## Mus musculus Dihydropyrimidinase-related protein 2 (Dpysl2) (entries 1 to 209 of 628)

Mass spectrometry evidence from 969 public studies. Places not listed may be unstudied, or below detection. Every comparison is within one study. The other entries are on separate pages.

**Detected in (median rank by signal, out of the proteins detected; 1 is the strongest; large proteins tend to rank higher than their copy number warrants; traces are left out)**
- corpus callosum [rank 6 of 5100 (2 studies, 4 to 8)]
- midbrain [rank 8 of 5100 (1 study)]
- medial forebrain bundle [rank 5 of 1500 (1 study)]
- motor cortex [rank 6 of 2100 (1 study)]
- medial prefrontal cortex [rank 7 of 2400 (1 study)]
- nucleus accumbens [rank 6 of 1700 (4 studies, 3 to 15)]
- striatum [rank 10 of 4700 (11 studies, middle half 8 to 18)]
- olfactory bulb [rank 9 of 3600 (3 studies, 3 to 65)]
- mixed forebrain culture [rank 9 of 3300 (1 study)]
- ventral mesencephalon [rank 6 of 1500 (1 study)]
- cerebral cortex [rank 11 of 4400 (16 studies, middle half 8 to 15)]
- peripheral nerve [rank 9 of 2900 (1 study)]
- thalamus [rank 12 of 5200 (2 studies, 8 to 17)]
- caudate putamen [rank 7 of 1500 (1 study)]
- ventral tegmental area [rank 11 of 3200 (1 study)]
- hippocampus [rank 12 of 4000 (50 studies, middle half 7 to 18)]
- cortical neurons (Mus musculus with West Nile virus) [rank 14 of 4800 (1 study)]
- cortical cultures (Mus musculus with Human alphaherpesvirus 1) [rank 13 of 4100 (1 study)]
- hypothalamus [rank 12 of 3600 (10 studies, middle half 6 to 20)]
- hippocampal CA pyramidal cell layer [rank 13 of 3800 (1 study)]
- prefrontal cortex [rank 16 of 5600 (4 studies, 9 to 27)]
- cortico-hippocampal neurons [rank 14 of 3800 (1 study)]
- cortical GFP-negative cells [rank 14 of 3900 (2 studies, 10 to 19)]
- cortex [rank 12 of 2500 (5 studies, 6 to 13)]
- brain [rank 16 of 4400 (48 studies, middle half 9 to 24)]
- primary neurons [rank 18 of 5000 (2 studies, 9 to 26)]
- brainstem [rank 18 of 5000 (2 studies, 14 to 21)]
- hippocampal neurons [rank 22 of 7300 (2 studies, 12 to 31)]
- dentate gyrus [rank 17 of 3800 (2 studies, 12 to 22)]
- spinal cord [rank 16 of 3300 (6 studies, 12 to 24)]
- dentate gyrus granule cell layer [rank 18 of 3700 (1 study)]
- glomeruli [rank 30 of 9700 (1 study)]
- Purkinje cells [rank 16 of 2600 (1 study)]
- cortical neurons [rank 23 of 4900 (9 studies, middle half 20 to 26)]
- suprachiasmatic nucleus [rank 13 of 1500 (1 study)]
- inhibitory forebrain neurons [rank 21 of 3800 (1 study)]
- sciatic nerve [rank 26 of 5500 (6 studies, 13 to 73)]
- frontal cortex [rank 23 of 4200 (3 studies, 14 to 62)]
- forebrain [rank 26 of 4700 (2 studies, 5 to 46)]
- cerebellum [rank 22 of 3400 (13 studies, middle half 13 to 37)]
- cultured hippocampal neurons [rank 28 of 4400 (1 study)]
- cortical cultures [rank 22 of 2700 (2 studies, 13 to 31)]
- forebrain excitatory neurons [rank 31 of 4700 (1 study)]
- kidney glomerulus [rank 43 of 8800 (1 study)]
- glomerular endothelial cells [rank 31 of 4000 (1 study)]
- spinal cord stem cell cultures [rank 37 of 4900 (1 study)]
- embryonic cerebral cortex [rank 42 of 6200 (2 studies, 36 to 47)]
- lung tumor [rank 38 of 5000 (2 studies, 19 to 56)]
- neural retina [rank 42 of 6200 (2 studies, 32 to 52)]
- dorsal root ganglion [rank 53 of 7900 (3 studies, 28 to 94)]
- hippocampal slice culture [rank 26 of 1800 (1 study)]
- lung [rank 44 of 5000 (22 studies, middle half 27 to 58)]
- neocortex [rank 45 of 5100 (1 study)]
- lung endothelial cells [rank 19 of 900 (1 study)]
- microglia [rank 50 of 5600 (10 studies, middle half 36 to 70)]
- neural progenitor cells [rank 33 of 2400 (3 studies, 11 to 200)]
- retina [rank 38 of 3000 (16 studies, middle half 26 to 52)]
- somatosensory cortex [rank 11 of 250 (1 study)]
- podocytes [rank 52 of 5500 (2 studies, 26 to 79)]
- liver endothelial cells [rank 47 of 4100 (1 study)]
- glomerulus [rank 48 of 4200 (5 studies, 25 to 290)]
- circle of Willis [rank 48 of 4000 (1 study)]
- peritoneal mast cells [rank 55 of 4700 (1 study)]
- astrocytes [rank 74 of 6800 (2 studies, 59 to 88)]
- nucleus pulposus [rank 63 of 4300 (1 study)]
- somites [rank 91 of 7500 (1 study)]
- spinal cord neural stem cells [rank 83 of 5400 (1 study)]
- anterior presomitic mesoderm [rank 100 of 7500 (1 study)]
- neural stem cells [rank 69 of 3600 (4 studies, 58 to 470)]
- liver sinusoidal endothelial cells [rank 97 of 6500 (1 study)]
- posterior presomitic mesoderm [rank 110 of 7400 (1 study)]
- pancreatic islets [rank 95 of 5500 (7 studies, 63 to 200)]
- Pfa1 embryonic fibroblasts [rank 56 of 1900 (1 study)]
- cochlea [rank 47 of 1300 (1 study)]
- embryo head [rank 110 of 7400 (1 study)]
- mesangial cells [rank 79 of 3500 (1 study)]
- neuroblastoma tumor [rank 120 of 8200 (2 studies, 100 to 150)]
- preosteoclasts [rank 100 of 5600 (1 study)]
- retinal progenitor cells [rank 95 of 4700 (1 study)]
- back skin dermis [rank 61 of 1900 (1 study)]
- pericytes [rank 100 of 5000 (1 study)]
- mast cells [rank 120 of 6600 (1 study)]
- cortical thymic epithelial cells [rank 79 of 2900 (1 study)]
- thoracic aorta [rank 100 of 4400 (2 studies, 79 to 120)]
- colon tuft cells [rank 44 of 830 (1 study)]
- iKras PDAC cells [rank 110 of 5100 (1 study)]
- cultured microglia [rank 130 of 7000 (1 study)]
- tail tendon [rank 75 of 2300 (1 study)]
- ear dermis [rank 74 of 2000 (1 study)]
- aorta [rank 88 of 2800 (6 studies, 63 to 200)]
- head [rank 130 of 5800 (1 study)]
- ML-1 cells [rank 140 of 7000 (1 study)]
- alveolar macrophages [rank 110 of 4000 (1 study)]
- dorsal root ganglion macrophages [rank 75 of 1900 (1 study)]
- cortical astrocytes [rank 110 of 3900 (2 studies, 23 to 200)]
- cardiac endothelial cells [rank 85 of 2100 (1 study)]
- NCU10K cells [rank 110 of 3600 (1 study)]
- T-cell blasts [rank 120 of 4100 (1 study)]
- MutuDC cells [rank 160 of 6400 (1 study)]
- bone marrow pro/pre-B cells [rank 130 of 4200 (1 study)]
- heart endothelial cells [rank 58 of 820 (1 study)]
- γδT17 cells [rank 160 of 6100 (1 study)]
- brain endothelial cells [rank 120 of 3100 (7 studies, 21 to 160)]
- type II pneumocytes [rank 89 of 1600 (1 study)]
- immortalized bone marrow-derived macrophages [rank 150 of 4400 (5 studies, 110 to 420)]
- large intestine [rank 190 of 7300 (1 study)]
- skeletal muscle endothelial cells [rank 65 of 810 (1 study)]
- alveolar type 2 cells [rank 140 of 3700 (1 study)]
- lymph node fibroblastic reticular cells [rank 120 of 2800 (1 study)]
- cortical projection neurons [rank 89 of 1400 (1 study)]
- right atrium [rank 180 of 5500 (2 studies, 110 to 240)]
- cerebral microvessels [rank 120 of 2300 (1 study)]
- TtT/GF cells [rank 110 of 2000 (1 study)]
- cardiac outflow tract [rank 190 of 6200 (1 study)]
- calvarial osteoblasts [rank 170 of 4800 (1 study)]
- proximal colon [rank 200 of 5900 (1 study)]
- bone marrow-derived macrophages [rank 150 of 3600 (13 studies, middle half 130 to 190)]
- spleen T cells [rank 150 of 3300 (1 study)]
- forepaw [rank 160 of 3500 (1 study)]
- macrophages [rank 200 of 5500 (2 studies, 180 to 220)]
- naive CD8+ T cells [rank 180 of 4700 (2 studies, 170 to 200)]
- thymus [rank 240 of 7800 (3 studies, 100 to 320)]
- brain interstitial fluid [rank 61 of 510 (1 study)]
- lens fiber cells [rank 130 of 2300 (1 study)]
- MIN6 cells [rank 200 of 5600 (2 studies, 46 to 360)]
- left atrium [rank 200 of 5300 (2 studies, 140 to 250)]
- cytotoxic T cells [rank 230 of 6600 (5 studies, 190 to 280)]
- skin fibroblasts [rank 210 of 5400 (1 study)]
- immortalized macrophages [rank 170 of 3400 (2 studies, 68 to 260)]
- natural killer cells [rank 190 of 4600 (2 studies, 190 to 200)]
- Hoxb8-derived macrophages [rank 200 of 5100 (2 studies, 160 to 250)]
- C2C12 cells [rank 220 of 6100 (2 studies, 190 to 260)]
- Hoxb8 progenitor cells [rank 200 of 4800 (1 study)]
- subcutaneous white adipose tissue [rank 230 of 6100 (3 studies, 170 to 350)]
- pancreatic cancer organoids [rank 210 of 5100 (1 study)]
- pulmonary artery smooth muscle cells [rank 140 of 2200 (1 study)]
- peritoneal exudate cells [rank 210 of 4700 (1 study)]
- MC3T3 cells [rank 67 of 480 (1 study)]
- cecum [rank 200 of 4200 (1 study)]
- pancreatic epithelial cells [rank 230 of 5400 (1 study)]
- LLC cells [rank 230 of 5500 (1 study)]
- epididymal white adipose tissue [rank 220 of 4800 (5 studies, 140 to 420)]
- 3T3-L1 adipocytes [rank 170 of 3000 (1 study)]
- reprogrammed hepatocytes [rank 190 of 3800 (1 study)]
- distal colon [rank 240 of 6000 (1 study)]
- tenocytes [rank 250 of 6200 (1 study)]
- colon [rank 190 of 3400 (11 studies, middle half 150 to 220)]
- CD4+ T cells [rank 250 of 6100 (9 studies, middle half 240 to 480)]
- NIH-3T3 cells [rank 210 of 4300 (9 studies, middle half 190 to 250)]
- visceral adipose tissue [rank 260 of 6300 (2 studies, 230 to 290)]
- cancer-associated fibroblasts [rank 250 of 5500 (1 study)]
- BMA3.1A7 cells [rank 270 of 5500 (1 study)]
- tendon [rank 200 of 3000 (2 studies, 130 to 260)]
- diaphragm [rank 280 of 6100 (1 study)]
- muscle stem cells [rank 280 of 5900 (2 studies, 51 to 510)]
- subcutaneous adipose tissue [rank 290 of 6200 (2 studies)]
- hippocampal graft (Homo sapiens with Mus musculus) [rank 320 of 7600 (1 study)]
- splenic CD4+ T cells [rank 150 of 1700 (1 study)]
- cecal submucosal edema [rank 170 of 2100 (1 study)]
- peritoneal macrophages [rank 310 of 6800 (1 study)]
- lens [rank 210 of 3100 (2 studies, 160 to 250)]
- aortic arch [rank 160 of 1700 (3 studies, 89 to 160)]
- colon secretory progenitor cells [rank 130 of 1100 (1 study)]
- lymph node T cells [rank 320 of 7000 (1 study)]
- bone marrow-derived dendritic cells (Mus musculus with Murine coronavirus) [rank 190 of 2600 (1 study)]
- J774A.1 cells [rank 300 of 5900 (1 study)]
- spleen [rank 310 of 6300 (12 studies, middle half 200 to 380)]
- gonadal adipose tissue [rank 320 of 6400 (1 study)]
- bone marrow-derived dendritic cells [rank 210 of 2900 (2 studies, 170 to 260)]
- fibroblasts [rank 320 of 6400 (2 studies, 300 to 340)]
- stomach [rank 350 of 7700 (3 studies, 310 to 420)]
- ovary [rank 330 of 6900 (2 studies, 270 to 400)]
- CD8+ T cells [rank 320 of 6500 (15 studies, middle half 200 to 440)]
- aortic root [rank 200 of 2400 (1 study)]
- pancreatic ductal adenocarcinoma xenograft (Homo sapiens with Mus musculus) [rank 220 of 2800 (1 study)]
- kidney (Mus musculus with Mouse kidney parvovirus) [rank 190 of 2100 (1 study)]
- T cells [rank 300 of 5100 (4 studies, 180 to 320)]
- induced regulatory T cells [rank 260 of 3800 (1 study)]
- cone photoreceptors [rank 140 of 1100 (1 study)]
- Th17 cells [rank 300 of 4600 (2 studies, 180 to 410)]
- B16 cells [rank 330 of 5600 (1 study)]
- MPC3 cells [rank 220 of 2500 (1 study)]
- Hoxb8-FL cells [rank 230 of 2600 (1 study)]
- seminal vesicle [rank 110 of 560 (1 study)]
- C2C12 myoblasts [rank 190 of 1700 (1 study)]
- embryonic fibroblasts [rank 320 of 4800 (26 studies, middle half 230 to 460)]
- spleen B cells [rank 360 of 5900 (2 studies, 340 to 380)]
- pre-B cells [rank 270 of 3000 (2 studies, 210 to 320)]
- lung fibroblasts [rank 410 of 7100 (1 study)]
- bone marrow inflammatory monocytes [rank 400 of 6700 (1 study)]
- superior mesenteric artery [rank 250 of 2400 (1 study)]
- middle cerebral artery [rank 160 of 1100 (1 study)]
- Th2 cells [rank 430 of 7200 (2 studies, 310 to 550)]
- small mesenteric artery [rank 170 of 1100 (1 study)]
- colonic mucus [rank 200 of 1500 (1 study)]
- bEnd.3 cells [rank 390 of 5300 (2 studies, 210 to 560)]
- Hoxb8-derived neutrophils [rank 330 of 3900 (1 study)]
- skin [rank 280 of 2600 (4 studies, 150 to 500)]
- back skin [rank 320 of 3600 (1 study)]
- embryo [rank 410 of 5700 (1 study)]
- bone marrow-derived macrophages (Mus musculus with Mycobacterium avium) [rank 250 of 2100 (1 study)]
- spinal cord macrophages [rank 510 of 8400 (1 study)]
- paw skin [rank 460 of 6900 (2 studies, 400 to 520)]
- AML12 cells [rank 360 of 4100 (3 studies, 220 to 690)]
- CLU177 cells [rank 360 of 4100 (1 study)]
- granulosa cells [rank 320 of 3200 (1 study)]
- right ventricle [rank 390 of 4800 (4 studies, 280 to 1500)]
- bone marrow monocytes [rank 360 of 4100 (1 study)]
- activated splenocytes [rank 400 of 5000 (1 study)]